Title: Danio rerio glmna (Glomulin, FKBP associated protein a isoform X1)

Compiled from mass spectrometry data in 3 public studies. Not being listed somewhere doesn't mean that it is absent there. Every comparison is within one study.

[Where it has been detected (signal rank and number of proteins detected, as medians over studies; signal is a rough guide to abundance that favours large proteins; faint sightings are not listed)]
- embryo; rank 2200 of 3800 (1 study)
- sperm; rank 2600 of 4700 (1 study)
- PAC2 cells; rank 4300 of 6400 (1 study)